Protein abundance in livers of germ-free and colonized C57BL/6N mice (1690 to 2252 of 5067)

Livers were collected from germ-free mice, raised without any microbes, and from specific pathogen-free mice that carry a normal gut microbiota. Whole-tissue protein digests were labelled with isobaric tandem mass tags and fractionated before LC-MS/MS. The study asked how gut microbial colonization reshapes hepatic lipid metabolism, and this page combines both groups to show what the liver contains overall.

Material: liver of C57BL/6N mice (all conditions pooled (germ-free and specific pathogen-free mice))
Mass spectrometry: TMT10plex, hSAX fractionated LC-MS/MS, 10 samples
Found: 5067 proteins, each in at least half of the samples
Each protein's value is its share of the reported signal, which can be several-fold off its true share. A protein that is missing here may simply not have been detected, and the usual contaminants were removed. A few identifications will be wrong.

| rank | symbol | abundance (%) |
| --- | --- | --- |
| 1690 | Czib | 0.013 |
| 1691 | Fam162a | 0.013 |
| 1692 | Dsc2 | 0.013 |
| 1693 | Znfx1 | 0.013 |
| 1694 | Slc2a2 | 0.013 |
| 1695 | Bub3 | 0.013 |
| 1696 | Eif1b/Eif1 | 0.013 |
| 1697 | Tbl2 | 0.013 |
| 1698 | Serpina6 | 0.013 |
| 1699 | Rpl22 | 0.013 |
| 1700 | Hprt1 | 0.013 |
| 1701 | Mrpl39 | 0.013 |
| 1702 | Ppp1r21 | 0.013 |
| 1703 | Glyctk | 0.013 |
| 1704 | Bcl2l13 | 0.013 |
| 1705 | Snx9 | 0.013 |
| 1706 | Cdc5l | 0.013 |
| 1707 | Tmed9 | 0.013 |
| 1708 | Nae1 | 0.013 |
| 1709 | Rab9a | 0.013 |
| 1710 | Gigyf2 | 0.013 |
| 1711 | Aarsd1 | 0.013 |
| 1712 | Mpdz | 0.013 |
| 1713 | Golim4 | 0.013 |
| 1714 | Hexb | 0.013 |
| 1715 | Nup98 | 0.013 |
| 1716 | Tpm2 | 0.013 |
| 1717 | Ptgr2 | 0.013 |
| 1718 | Tardbp | 0.013 |
| 1719 | Dbnl | 0.013 |
| 1720 | Map2k3 | 0.013 |
| 1721 | C2cd2 | 0.013 |
| 1722 | Ywhab | 0.013 |
| 1723 | Atp6v0d1 | 0.013 |
| 1724 | Actr1b | 0.013 |
| 1725 | Fyco1 | 0.013 |
| 1726 | Endog | 0.013 |
| 1727 | Atp6v1h | 0.013 |
| 1728 | Tfg | 0.013 |
| 1729 | Fkbp15 | 0.013 |
| 1730 | Stat2 | 0.013 |
| 1731 | Dnajc25 | 0.013 |
| 1732 | Rock2 | 0.013 |
| 1733 | Lmo7 | 0.013 |
| 1734 | Gnb2 | 0.013 |
| 1735 | Nedd8 | 0.013 |
| 1736 | Iyd | 0.013 |
| 1737 | Ufc1 | 0.013 |
| 1738 | Cenpv | 0.013 |
| 1739 | Rps27 | 0.013 |
| 1740 | Mrpl37 | 0.013 |
| 1741 | Rbbp4 | 0.013 |
| 1742 | Lrrc47 | 0.013 |
| 1743 | Rps26 | 0.013 |
| 1744 | Znf207 | 0.013 |
| 1745 | Mesd | 0.013 |
| 1746 | Ogt | 0.013 |
| 1747 | Dtx3l | 0.013 |
| 1748 | Uap1 | 0.013 |
| 1749 | Rabgap1l | 0.013 |
| 1750 | Ggct | 0.013 |
| 1751 | Smarca5 | 0.013 |
| 1752 | Maoa | 0.013 |
| 1753 | Ptges2 | 0.013 |
| 1754 | Vat1 | 0.013 |
| 1755 | Rpl30 | 0.013 |
| 1756 | Rbm39 | 0.013 |
| 1757 | Cmah | 0.013 |
| 1758 | Arf6 | 0.013 |
| 1759 | Rps25 | 0.013 |
| 1760 | Slc25a12 | 0.013 |
| 1761 | Golga2 | 0.013 |
| 1762 | Emilin1 | 0.013 |
| 1763 | Elavl1 | 0.013 |
| 1764 | Mocos | 0.013 |
| 1765 | Tmed7 | 0.013 |
| 1766 | Fndc3a | 0.013 |
| 1767 | Ptpn11 | 0.013 |
| 1768 | Hmox2 | 0.013 |
| 1769 | Itga5 | 0.013 |
| 1770 | Tor1aip2 | 0.013 |
| 1771 | Helz2 | 0.013 |
| 1772 | Cyp2c69 | 0.013 |
| 1773 | Flot2 | 0.013 |
| 1774 | Smarca2 | 0.013 |
| 1775 | Srsf3 | 0.012 |
| 1776 | Dcps | 0.012 |
| 1777 | Sec23b | 0.012 |
| 1778 | Rala | 0.012 |
| 1779 | Pafah2 | 0.012 |
| 1780 | Pcdh1 | 0.012 |
| 1781 | Ddx6 | 0.012 |
| 1782 | Sae1 | 0.012 |
| 1783 | Oxr1 | 0.012 |
| 1784 | Numb | 0.012 |
| 1785 | Ces2g | 0.012 |
| 1786 | Epb41l5 | 0.012 |
| 1787 | Rbm47 | 0.012 |
| 1788 | Col18a1 | 0.012 |
| 1789 | Dnajc8 | 0.012 |
| 1790 | Rcn1 | 0.012 |
| 1791 | Sorbs3 | 0.012 |
| 1792 | Cyp3a25 | 0.012 |
| 1793 | Cisd3 | 0.012 |
| 1794 | Lsr | 0.012 |
| 1795 | Gm4788 | 0.012 |
| 1796 | Mtor | 0.012 |
| 1797 | Palmd | 0.012 |
| 1798 | Ces1e | 0.012 |
| 1799 | Poldip2 | 0.012 |
| 1800 | Rps19 | 0.012 |
| 1801 | Prpsap1 | 0.012 |
| 1802 | Vbp1 | 0.012 |
| 1803 | Scarb2 | 0.012 |
| 1804 | Ifi204 | 0.012 |
| 1805 | Gbf1 | 0.012 |
| 1806 | Cyp8b1 | 0.012 |
| 1807 | Setd3 | 0.012 |
| 1808 | Lin7a/Lin7b | 0.012 |
| 1809 | Bag6 | 0.012 |
| 1810 | Mbnl1/Mbnl2 | 0.012 |
| 1811 | Yme1l1 | 0.012 |
| 1812 | Swap70 | 0.012 |
| 1813 | Adh4 | 0.012 |
| 1814 | Mapre1 | 0.012 |
| 1815 | Steap4 | 0.012 |
| 1816 | Vps26b | 0.012 |
| 1817 | Ptcd3 | 0.012 |
| 1818 | Capn1 | 0.012 |
| 1819 | Hcfc1 | 0.012 |
| 1820 | M6pr | 0.012 |
| 1821 | Kank2 | 0.012 |
| 1822 | Cdo1 | 0.012 |
| 1823 | Luc7l3 | 0.012 |
| 1824 | Idh3g | 0.012 |
| 1825 | Eps8l2 | 0.012 |
| 1826 | Mfn1 | 0.012 |
| 1827 | Ugt1a9/Ugt1a7 | 0.012 |
| 1828 | Prkag1 | 0.012 |
| 1829 | Acot4 | 0.012 |
| 1830 | Hnmt | 0.012 |
| 1831 | Dnajb4 | 0.012 |
| 1832 | Vcpip1 | 0.012 |
| 1833 | Bpgm | 0.012 |
| 1834 | Nemf | 0.012 |
| 1835 | Mydgf | 0.012 |
| 1836 | Ik | 0.012 |
| 1837 | Slc25a45 | 0.012 |
| 1838 | Rab32 | 0.012 |
| 1839 | Cryl1 | 0.012 |
| 1840 | Hmbs | 0.012 |
| 1841 | Safb2 | 0.012 |
| 1842 | Dynll2 | 0.012 |
| 1843 | Cmpk2 | 0.012 |
| 1844 | Snap47 | 0.012 |
| 1845 | Arfip1 | 0.012 |
| 1846 | Psme4 | 0.012 |
| 1847 | Acbd3 | 0.012 |
| 1848 | Ube2v1/Ube2v2 | 0.012 |
| 1849 | Pcyt1a | 0.012 |
| 1850 | Mtx2 | 0.012 |
| 1851 | Os9 | 0.012 |
| 1852 | Zmpste24 | 0.012 |
| 1853 | Psmd8 | 0.012 |
| 1854 | Srp9 | 0.012 |
| 1855 | Magt1 | 0.012 |
| 1856 | Prpf19 | 0.012 |
| 1857 | Ca8 | 0.012 |
| 1858 | Stard5 | 0.012 |
| 1859 | Lypla2 | 0.012 |
| 1860 | Ctsa | 0.012 |
| 1861 | Naxd | 0.012 |
| 1862 | Myl1 | 0.012 |
| 1863 | Hdhd5 | 0.012 |
| 1864 | Dusp3 | 0.012 |
| 1865 | Eif6 | 0.012 |
| 1866 | Thbs1 | 0.012 |
| 1867 | Ugt1a6 | 0.012 |
| 1868 | Ppfibp2 | 0.012 |
| 1869 | Hk1 | 0.012 |
| 1870 | Tcof1 | 0.012 |
| 1871 | ppp2r5d | 0.012 |
| 1872 | Pfas | 0.012 |
| 1873 | Polr2a | 0.012 |
| 1874 | Gstm4 | 0.012 |
| 1875 | Akap9 | 0.012 |
| 1876 | Krt7 | 0.012 |
| 1877 | Pgp | 0.012 |
| 1878 | Ddx23 | 0.012 |
| 1879 | Man1a1 | 0.012 |
| 1880 | Ergic1 | 0.011 |
| 1881 | Ido2 | 0.011 |
| 1882 | Urad | 0.011 |
| 1883 | Gfer | 0.011 |
| 1884 | Hspb1 | 0.011 |
| 1885 | Gmppb | 0.011 |
| 1886 | Ambp | 0.011 |
| 1887 | Srsf6 | 0.011 |
| 1888 | Urah | 0.011 |
| 1889 | Stab1 | 0.011 |
| 1890 | Srsf4 | 0.011 |
| 1891 | Csnk2a1 | 0.011 |
| 1892 | Tm7sf2 | 0.011 |
| 1893 | Abhd11 | 0.011 |
| 1894 | Rps28 | 0.011 |
| 1895 | Cpq | 0.011 |
| 1896 | Nudt5 | 0.011 |
| 1897 | Asgr2 | 0.011 |
| 1898 | Nup210 | 0.011 |
| 1899 | Dnajc13 | 0.011 |
| 1900 | U2af2 | 0.011 |
| 1901 | Eif1ax | 0.011 |
| 1902 | Metap1 | 0.011 |
| 1903 | Add3 | 0.011 |
| 1904 | Gfus | 0.011 |
| 1905 | Dcaf8 | 0.011 |
| 1906 | Nt5c3a | 0.011 |
| 1907 | Ecm1 | 0.011 |
| 1908 | Phldb2 | 0.011 |
| 1909 | Sec22b | 0.011 |
| 1910 | Rpl36 | 0.011 |
| 1911 | Arpc4 | 0.011 |
| 1912 | Cherp | 0.011 |
| 1913 | Isg15 | 0.011 |
| 1914 | Rps17 | 0.011 |
| 1915 | Grb2 | 0.011 |
| 1916 | Ndufaf2 | 0.011 |
| 1917 | Mib1 | 0.011 |
| 1918 | Tmed2 | 0.011 |
| 1919 | Fars2 | 0.011 |
| 1920 | Ndufab1 | 0.011 |
| 1921 | Rab10 | 0.011 |
| 1922 | Sc5d | 0.011 |
| 1923 | Gchfr | 0.011 |
| 1924 | Cnpy3 | 0.011 |
| 1925 | Arih1 | 0.011 |
| 1926 | Arpc5l | 0.011 |
| 1927 | Odr4 | 0.011 |
| 1928 | Rps20 | 0.011 |
| 1929 | Znf638 | 0.011 |
| 1930 | Marcks | 0.011 |
| 1931 | Pnpla8 | 0.011 |
| 1932 | Dab2 | 0.011 |
| 1933 | Mob1a/Mob1b | 0.011 |
| 1934 | Cisd2 | 0.011 |
| 1935 | Mprip | 0.011 |
| 1936 | Urod | 0.011 |
| 1937 | Uba6 | 0.011 |
| 1938 | Api5 | 0.011 |
| 1939 | Cdk5 | 0.011 |
| 1940 | Epn1 | 0.011 |
| 1941 | Vps26a | 0.011 |
| 1942 | Gstm6 | 0.011 |
| 1943 | Washc4 | 0.011 |
| 1944 | Cd1d1/Cd1d2 | 0.011 |
| 1945 | Rhot1 | 0.011 |
| 1946 | Preb | 0.011 |
| 1947 | Ighg2b | 0.011 |
| 1948 | Ago2 | 0.011 |
| 1949 | Pm20d1 | 0.011 |
| 1950 | Slc27a4 | 0.011 |
| 1951 | Pip4k2b | 0.011 |
| 1952 | Snu13 | 0.011 |
| 1953 | Serping1 | 0.011 |
| 1954 | Mtpn | 0.011 |
| 1955 | Slc26a1 | 0.011 |
| 1956 | Larp4 | 0.011 |
| 1957 | Srsf5 | 0.011 |
| 1958 | Nup205 | 0.011 |
| 1959 | Tnx | 0.011 |
| 1960 | Tf | 0.011 |
| 1961 | Rcn2 | 0.011 |
| 1962 | Kras | 0.011 |
| 1963 | Rab5c | 0.011 |
| 1964 | Capza1 | 0.011 |
| 1965 | Arf4 | 0.011 |
| 1966 | Kif1b | 0.011 |
| 1967 | Crat | 0.011 |
| 1968 | Dap3 | 0.011 |
| 1969 | Septin4 | 0.011 |
| 1970 | Tpk1 | 0.011 |
| 1971 | Cbx3 | 0.011 |
| 1972 | Smu1 | 0.011 |
| 1973 | Acp6 | 0.011 |
| 1974 | Ube2k | 0.011 |
| 1975 | Dhcr7 | 0.011 |
| 1976 | Creld2 | 0.011 |
| 1977 | Btf3l4 | 0.011 |
| 1978 | Smchd1 | 0.011 |
| 1979 | Sgk2 | 0.011 |
| 1980 | Kpna3 | 0.011 |
| 1981 | Flad1 | 0.011 |
| 1982 | Cd82 | 0.011 |
| 1983 | Atg7 | 0.011 |
| 1984 | Cox7c | 0.011 |
| 1985 | Pxmp2 | 0.01 |
| 1986 | Gvin1 | 0.01 |
| 1987 | Dcun1d1 | 0.01 |
| 1988 | H2-D1 | 0.01 |
| 1989 | Lamp2 | 0.01 |
| 1990 | Thop1 | 0.01 |
| 1991 | Cul4b | 0.01 |
| 1992 | Ccdc51 | 0.01 |
| 1993 | Eif3f | 0.01 |
| 1994 | Pla2g12b | 0.01 |
| 1995 | Nhlrc2 | 0.01 |
| 1996 | Supv3l1 | 0.01 |
| 1997 | Tiprl | 0.01 |
| 1998 | Hacd3 | 0.01 |
| 1999 | Pds5a | 0.01 |
| 2000 | Adss2 | 0.01 |
| 2001 | Ewsr1 | 0.01 |
| 2002 | Eml4 | 0.01 |
| 2003 | Pdap1 | 0.01 |
| 2004 | Rsl1d1 | 0.01 |
| 2005 | Evi5 | 0.01 |
| 2006 | Afg3l1 | 0.01 |
| 2007 | Zzef1 | 0.01 |
| 2008 | Mtrex | 0.01 |
| 2009 | Gbp2 | 0.01 |
| 2010 | Sltm | 0.01 |
| 2011 | Tsg101 | 0.01 |
| 2012 | Dnaja3 | 0.01 |
| 2013 | Sat2 | 0.01 |
| 2014 | Tmx2 | 0.01 |
| 2015 | Cotl1 | 0.01 |
| 2016 | Mcu | 0.01 |
| 2017 | Esyt1 | 0.01 |
| 2018 | Sgta | 0.01 |
| 2019 | Stam | 0.01 |
| 2020 | Pik3ap1 | 0.01 |
| 2021 | Fkbp3 | 0.01 |
| 2022 | Cxadr | 0.01 |
| 2023 | Nt5c | 0.01 |
| 2024 | Exoc7 | 0.01 |
| 2025 | Otub1 | 0.01 |
| 2026 | Snap23 | 0.01 |
| 2027 | Erg28 | 0.01 |
| 2028 | Mug2 | 0.01 |
| 2029 | Cavin1 | 0.01 |
| 2030 | Tm9sf3 | 0.01 |
| 2031 | Sdsl | 0.01 |
| 2032 | C8a | 0.01 |
| 2033 | Ipo5 | 0.01 |
| 2034 | Ylpm1 | 0.01 |
| 2035 | Ndufa2 | 0.01 |
| 2036 | Prpf6 | 0.01 |
| 2037 | Phpt1 | 0.01 |
| 2038 | Ddx39b | 0.01 |
| 2039 | Nherf2 | 0.01 |
| 2040 | Cyp2d9 | 0.01 |
| 2041 | Fcgrt | 0.01 |
| 2042 | Taf15 | 0.01 |
| 2043 | G6pc1 | 0.01 |
| 2044 | Ltn1 | 0.01 |
| 2045 | Esyt2 | 0.01 |
| 2046 | Ubtf | 0.01 |
| 2047 | Mospd2 | 0.01 |
| 2048 | Pmpcb | 0.01 |
| 2049 | Nat8f2 | 0.01 |
| 2050 | Celf1 | 0.01 |
| 2051 | Timm8b | 0.01 |
| 2052 | Thrsp | 0.01 |
| 2053 | Xrn2 | 0.01 |
| 2054 | Agk | 0.01 |
| 2055 | Prpf40a | 0.01 |
| 2056 | Nfib | 0.01 |
| 2057 | Prkaa2 | 0.01 |
| 2058 | Cdkn2aip | 0.01 |
| 2059 | Vac14 | 0.01 |
| 2060 | Srr | 0.01 |
| 2061 | Hmgn2 | 0.01 |
| 2062 | Pfdn2 | 0.01 |
| 2063 | Slc25a23 | 0.0099 |
| 2064 | Tm9sf2 | 0.0099 |
| 2065 | Rad21 | 0.0099 |
| 2066 | Phkb | 0.0099 |
| 2067 | Gm2a | 0.0099 |
| 2068 | Psma2 | 0.0099 |
| 2069 | Lamb1 | 0.0099 |
| 2070 | Trappc8 | 0.0099 |
| 2071 | Vps45 | 0.0099 |
| 2072 | Aimp2 | 0.0099 |
| 2073 | Rbm17 | 0.0099 |
| 2074 | Lpin1 | 0.0099 |
| 2075 | Mvd | 0.0099 |
| 2076 | Lamp1 | 0.0099 |
| 2077 | Tm9sf4 | 0.0099 |
| 2078 | Serpina3n | 0.0098 |
| 2079 | Lgmn | 0.0098 |
| 2080 | Slc25a21 | 0.0098 |
| 2081 | Stat5b | 0.0098 |
| 2082 | Cstb | 0.0098 |
| 2083 | Pir | 0.0098 |
| 2084 | Acsl4 | 0.0098 |
| 2085 | Lgals8 | 0.0098 |
| 2086 | Gak | 0.0098 |
| 2087 | Sec13 | 0.0098 |
| 2088 | Tra2b | 0.0098 |
| 2089 | Acsl3 | 0.0098 |
| 2090 | Mif | 0.0098 |
| 2091 | Gga1 | 0.0098 |
| 2092 | Mta2 | 0.0097 |
| 2093 | Rbm4/Rbm4b | 0.0097 |
| 2094 | Raph1 | 0.0097 |
| 2095 | Mtch1 | 0.0097 |
| 2096 | Eif2b3 | 0.0097 |
| 2097 | Crkl | 0.0097 |
| 2098 | Ppat | 0.0097 |
| 2099 | Crip1 | 0.0097 |
| 2100 | Hsd17b11 | 0.0097 |
| 2101 | Rhot2 | 0.0097 |
| 2102 | Itih3 | 0.0097 |
| 2103 | Steap3 | 0.0097 |
| 2104 | Mrpl1 | 0.0097 |
| 2105 | Fdft1 | 0.0097 |
| 2106 | Ndufb4 | 0.0096 |
| 2107 | Gpat4 | 0.0096 |
| 2108 | Mtif2 | 0.0096 |
| 2109 | Rilp | 0.0096 |
| 2110 | Sult1b1 | 0.0096 |
| 2111 | Sub1 | 0.0096 |
| 2112 | Lgals1 | 0.0096 |
| 2113 | Crk | 0.0096 |
| 2114 | Scamp3 | 0.0096 |
| 2115 | Ada | 0.0096 |
| 2116 | Crip2 | 0.0096 |
| 2117 | Vtn | 0.0096 |
| 2118 | Polr2b | 0.0096 |
| 2119 | Slc25a4 | 0.0095 |
| 2120 | Hnrnpa0 | 0.0095 |
| 2121 | Mapk1 | 0.0095 |
| 2122 | Insr | 0.0095 |
| 2123 | Trmt10c | 0.0095 |
| 2124 | Mcts1 | 0.0095 |
| 2125 | Mup3 | 0.0095 |
| 2126 | Ero1b | 0.0095 |
| 2127 | Mindy1 | 0.0095 |
| 2128 | Pon2 | 0.0095 |
| 2129 | Etnk2 | 0.0095 |
| 2130 | Emc2 | 0.0095 |
| 2131 | Akr1c12 | 0.0095 |
| 2132 | Psip1 | 0.0095 |
| 2133 | Mrps15 | 0.0095 |
| 2134 | Bcap29 | 0.0095 |
| 2135 | Pepd | 0.0095 |
| 2136 | Lhpp | 0.0094 |
| 2137 | Exoc4 | 0.0094 |
| 2138 | Ddx42 | 0.0094 |
| 2139 | Orm1 | 0.0094 |
| 2140 | Serpinb9 | 0.0094 |
| 2141 | Timm50 | 0.0094 |
| 2142 | Bin1 | 0.0094 |
| 2143 | Rcc1 | 0.0094 |
| 2144 | Cyfip1/Cyfip2 | 0.0094 |
| 2145 | Itpr1 | 0.0094 |
| 2146 | Mpp1 | 0.0094 |
| 2147 | Abcb8 | 0.0094 |
| 2148 | Rab3gap1 | 0.0094 |
| 2149 | Gps1 | 0.0094 |
| 2150 | Ube2i | 0.0094 |
| 2151 | Sec11a | 0.0093 |
| 2152 | Pxn | 0.0093 |
| 2153 | Pgap1 | 0.0093 |
| 2154 | Sh3glb1 | 0.0093 |
| 2155 | Naca | 0.0093 |
| 2156 | Pycr3 | 0.0093 |
| 2157 | Zyx | 0.0093 |
| 2158 | Ldlr | 0.0093 |
| 2159 | Ssr4 | 0.0093 |
| 2160 | Txn2 | 0.0093 |
| 2161 | Zbtb8os | 0.0093 |
| 2162 | Ppt1 | 0.0093 |
| 2163 | Hm13 | 0.0093 |
| 2164 | Atxn2 | 0.0093 |
| 2165 | Gbp7 | 0.0092 |
| 2166 | Zfr | 0.0092 |
| 2167 | Cad | 0.0092 |
| 2168 | Lamb2 | 0.0092 |
| 2169 | Abi1 | 0.0092 |
| 2170 | Ckap4 | 0.0092 |
| 2171 | Lcmt1 | 0.0092 |
| 2172 | Psme3ip1 | 0.0092 |
| 2173 | Dnajb1 | 0.0092 |
| 2174 | Phkg2 | 0.0092 |
| 2175 | Emc8 | 0.0092 |
| 2176 | Plekha6 | 0.0092 |
| 2177 | Creld1 | 0.0092 |
| 2178 | Uqcr10 | 0.0092 |
| 2179 | Pura | 0.0092 |
| 2180 | Golga5 | 0.0092 |
| 2181 | Atp5mj | 0.0092 |
| 2182 | Add1 | 0.0092 |
| 2183 | Bola3 | 0.0091 |
| 2184 | Fads1 | 0.0091 |
| 2185 | Arhgap5 | 0.0091 |
| 2186 | Dis3l2 | 0.0091 |
| 2187 | Phka2 | 0.0091 |
| 2188 | Btd | 0.0091 |
| 2189 | Pigt | 0.0091 |
| 2190 | Shc1 | 0.0091 |
| 2191 | Prps1 | 0.0091 |
| 2192 | Sfxn5 | 0.0091 |
| 2193 | Mrps26 | 0.0091 |
| 2194 | Nudt9 | 0.0091 |
| 2195 | Dnajc19 | 0.0091 |
| 2196 | Slc33a1 | 0.0091 |
| 2197 | Spcs1 | 0.0091 |
| 2198 | Jak1 | 0.0091 |
| 2199 | Timm21 | 0.0091 |
| 2200 | Slc1a2 | 0.0091 |
| 2201 | Stk38 | 0.0091 |
| 2202 | Rap1a | 0.009 |
| 2203 | Bzw2 | 0.009 |
| 2204 | Pam16 | 0.009 |
| 2205 | Pdcd5 | 0.009 |
| 2206 | Stx5 | 0.009 |
| 2207 | Snca | 0.009 |
| 2208 | Lbr | 0.009 |
| 2209 | Rab8a | 0.009 |
| 2210 | Macroh2a2 | 0.009 |
| 2211 | Nufip2 | 0.009 |
| 2212 | Lgals3bp | 0.009 |
| 2213 | Dhx29 | 0.009 |
| 2214 | Igf2r | 0.009 |
| 2215 | Slc10a1 | 0.009 |
| 2216 | Tmem135 | 0.009 |
| 2217 | Snap29 | 0.0089 |
| 2218 | Ssbp1 | 0.0089 |
| 2219 | Agt | 0.0089 |
| 2220 | Atg16l1 | 0.0089 |
| 2221 | Araf | 0.0089 |
| 2222 | Deptor | 0.0089 |
| 2223 | Mrpl24 | 0.0089 |
| 2224 | Nid1 | 0.0089 |
| 2225 | Rufy1 | 0.0089 |
| 2226 | Lrrfip2 | 0.0089 |
| 2227 | Pex19 | 0.0089 |
| 2228 | Hccs | 0.0089 |
| 2229 | Nqo1 | 0.0089 |
| 2230 | Ndufb11 | 0.0089 |
| 2231 | Nasp | 0.0089 |
| 2232 | Yars2 | 0.0089 |
| 2233 | Nme3 | 0.0088 |
| 2234 | Timm10 | 0.0088 |
| 2235 | Nup50 | 0.0088 |
| 2236 | Lztfl1 | 0.0088 |
| 2237 | Pex6 | 0.0088 |
| 2238 | Sqle | 0.0088 |
| 2239 | Osbpl9 | 0.0088 |
| 2240 | Ablim1 | 0.0088 |
| 2241 | Atg3 | 0.0088 |
| 2242 | Tomm34 | 0.0088 |
| 2243 | Zc3h18 | 0.0088 |
| 2244 | Eif2b4 | 0.0088 |
| 2245 | Sh3gl1 | 0.0088 |
| 2246 | Tgfbi | 0.0088 |
| 2247 | Dkc1 | 0.0088 |
| 2248 | Slc25a42 | 0.0088 |
| 2249 | Mrpl58 | 0.0088 |
| 2250 | Lpgat1 | 0.0088 |
| 2251 | Ampd2 | 0.0088 |
| 2252 | Ndufb9 | 0.0088 |